yihI Der GTPase-activating protein YihI, Escherichia coli

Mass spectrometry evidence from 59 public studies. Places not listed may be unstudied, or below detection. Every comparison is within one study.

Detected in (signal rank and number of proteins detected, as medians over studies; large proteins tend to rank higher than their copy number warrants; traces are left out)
  biofilm  #400 of 2100 (2 studies, 290 to 520)
  cultured cells (Escherichia coli with Escherichia virus T7)  #560 of 2700 (1 study)
  cultured cells (Escherichia coli with Escherichia phage hildybeyeler)  #580 of 2400 (1 study)
  cultured cells  #710 of 1800 (49 studies, middle half 550 to 910)
  SNU-C5 cells (Homo sapiens with Escherichia coli)  #6000 of 9100 (1 study)

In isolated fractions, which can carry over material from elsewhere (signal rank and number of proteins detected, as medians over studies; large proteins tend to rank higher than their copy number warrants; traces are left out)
  cultured cells, 50S ribosomal subunits  #140 of 560 (1 study)
  cultured cells, ribosomes  #160 of 660 (1 study)
  cultured cells, OOPS interphase  #300 of 1100 (1 study)
  cultured cells, soluble high molecular weight fraction  #510 of 1800 (1 study)

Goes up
  Escherichia coli K-12 cells growing in LB; 90 min outgrowth vs stationary phase (0 min): 7.7× (n=2)
  Escherichia coli K-12 MG1655 cells grown in Gutnick minimal medium and nitrogen-starved for 24 h; sdsR deletion vs wild type: 1.3× (n=3)
  Escherichia coli K-12 MG1655 cultures; 5x rnpA49 amplification vs rnpA49 parent, both at 30 C: 1.4× (n=2)
  Escherichia coli K-12 MG1655 cultures; 5x rnpA49 amplification vs rnpA49 parent, both at 40 C: 1.5× (n=2)
  Escherichia coli BW25113 cells grown in Mueller Hinton broth, exponential phase; tolC ybjP double deletion vs wild type, exponential phase: 1.9× (n=3)
  Escherichia coli BW25113 cells grown in Mueller Hinton broth, stationary phase; tolC ybjP double deletion vs wild type, stationary phase: 1.7× (n=3)
  human SNU-C5 colorectal cancer cells; EPEC-0 infection (2 h) vs uninfected: 8.9× (n=2)
  human SNU-C5 colorectal cancer cells; EPEC-1 infection (2 h) vs uninfected: 38× (n=2)
  human SNU-C5 colorectal cancer cells; EPEC-2 infection (2 h) vs uninfected: 32× (n=2)
  human SNU-C5 colorectal cancer cells; EPEC-1 TirAA infection (2 h) vs uninfected: 44× (n=2)

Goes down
  Escherichia coli K-12 MG1655 cells grown in Gutnick minimal medium and nitrogen-starved for 24 h; hfq deletion vs wild type: 1.4× (n=3)
  Escherichia coli K-12 MG1655 cultures; lon E240K suppressor vs rnpA49 parent, both at 40 C: 1.4× (n=2)
  engineered formatotrophic Escherichia coli K4 strains carrying the mevalonate pathway plasmid; evolved K4Me1 vs K4e parental strain, during mevalonate production: 2.1× (n=4)
  engineered formatotrophic Escherichia coli K4 strains carrying the mevalonate pathway plasmid; evolved K4Me2 vs K4e parental strain, during mevalonate production: 2.9× (n=4)

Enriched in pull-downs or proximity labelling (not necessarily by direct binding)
  pull-downs from Escherichia coli MG1655 lysate with immobilized DXPS-ABP 1 adducts; DXPS-ABP 1 adduct pull-down vs biotin control: 4.2× (n=3, technical repeats)